# Phactr2 – Phosphatase and actin regulator, Mus musculus

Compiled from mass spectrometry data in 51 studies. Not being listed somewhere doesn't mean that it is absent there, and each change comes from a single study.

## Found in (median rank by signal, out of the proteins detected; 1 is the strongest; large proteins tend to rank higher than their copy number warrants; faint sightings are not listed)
  induced regulatory T cells — no. 1700 of 3800 (1 study)
  blood myeloid cells — no. 2500 of 6000 (1 study)
  lung neutrophils — no. 2300 of 4200 (1 study)
  bone marrow neutrophils — no. 2300 of 4200 (1 study)
  olfactory bulb — no. 2800 of 5200 (2 studies, 2000 to 3600)
  Th2 cells — no. 3300 of 7200 (1 study)
  kidney tubules — no. 3100 of 6100 (2 studies, 3000 to 3200)
  cerebellum — no. 3300 of 6600 (3 studies, 2900 to 3900)
  striatum — no. 3300 of 6500 (3 studies, 1800 to 3800)
  lymph node T cells — no. 3400 of 7000 (1 study)
  thalamus — no. 3900 of 8800 (1 study)
  bone marrow monocytes — no. 2700 of 4100 (1 study)
  heart — no. 2900 of 4900 (3 studies, 2900 to 4100)
  testis — no. 3700 of 7200 (1 study)
  glomeruli — no. 4600 of 9700 (1 study)
  bone marrow inflammatory monocytes — no. 3800 of 6700 (1 study)
  blood progenitor cells — no. 4300 of 8300 (1 study)
  cerebral cortex — no. 4300 of 7900 (2 studies, 3200 to 5400)
  lung — no. 4300 of 7900 (5 studies, 3700 to 5600)
  midbrain — no. 3500 of 5100 (1 study)
  brain — no. 4200 of 7100 (6 studies, 3100 to 4800)
  hippocampus — no. 4300 of 6700 (5 studies, 2300 to 5100)
  forebrain — no. 4700 of 7600 (1 study)
  kidney — no. 4800 of 8100 (4 studies, 3200 to 5500)
  spleen — no. 4800 of 7300 (2 studies, 4200 to 5400)
  CD8+ T cells — no. 5000 of 7900 (1 study)
  liver — no. 5900 of 11000 (1 study)
  kidney glomerulus — no. 5600 of 8800 (1 study)

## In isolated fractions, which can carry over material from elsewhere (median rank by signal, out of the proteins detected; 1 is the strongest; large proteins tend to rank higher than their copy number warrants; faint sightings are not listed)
  cerebral cortex, cytosol — no. 1600 of 8200 (1 study)
  hippocampus, cytosol — no. 1700 of 7800 (1 study)
  striatum, synaptosomes — no. 1900 of 7800 (1 study)
  cerebral cortex, synaptosomes — no. 2300 of 8100 (1 study)

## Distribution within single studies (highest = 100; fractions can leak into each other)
  cerebellum 100, hippocampus 41, cerebral cortex 33
  kidney 100, brain 87, liver 45
  cerebellum 100, olfactory bulb 81, septum 78, striatum 63, down to hippocampus 49

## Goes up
  4 weeks vs 1 week of age — brain of C57BL/6J mice — 1.5× (n=9)
  Slc6a6 (TauT) knockout vs wild type — Lin-negative leukemia stem cells sorted from spleens of leukemic mice — 5.3× (n=5)
  postnatal day 15 vs day 10 — oocytes isolated from mouse ovaries — 2.4× (n=6)
  cerulein-induced acute pancreatitis vs sham — pancreas of mice — quantified only in AP (n=6)

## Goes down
  Candida albicans infection (5 days) vs PBS injection — flow-sorted bone marrow neutrophils of adult mice — 1.8× (n=3)
  4 weeks vs 1 week of age — kidney of C57BL/6J mice — 2× (n=10)
  bleomycin-induced fibrosis at day 28 vs healthy day 0 — lung tissue of mice — 1.5× (n=4)
  pathogenic Th2 (TSLP + anti-GITR) vs classical Th2 polarisation, in HDAC1 knockout cells — in vitro polarised CD4+ T cells from spleen and lymph nodes of mice — 1.4× (n=4)

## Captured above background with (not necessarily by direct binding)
  R4 peptide pull-down vs N4 control peptide pull-down — pull-downs with biotinylated peptides from sciatic nerve axoplasm of mice — quantified only in R4 peptide (n=3)

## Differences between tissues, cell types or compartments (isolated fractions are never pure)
  cerebellum vs frontal cortex — Mus musculus — 1.7× higher (n=8)
  liver vs brain — Mus musculus — 2× lower (n=2)
  lung vs liver, ZT7 — Mus musculus nuclear extract — 4.6× higher (n=3)
  lung vs liver, ZT10 — Mus musculus nuclear extract — 10× higher (n=3)

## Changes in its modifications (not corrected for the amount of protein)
  S278 phosphorylation (B1AVN8): 72 h of epiblast-like cell induction vs untreated — mouse embryonic stem cells (E14TG2a) differentiated towards epiblast-like cells — quantified only in 0 min (n=4)
  S55 phosphorylation (F7D4H5): pilocarpine-induced status epilepticus vs mock treatment, both 24 h after, diazepam given to both — hippocampus of adult male C57BL/6N mice — 1.3× lower (n=4)
  T95 phosphorylation (B1AVN8): 72 h of epiblast-like cell induction vs untreated — mouse embryonic stem cells (E14TG2a) differentiated towards epiblast-like cells — quantified only in 0 min (n=4)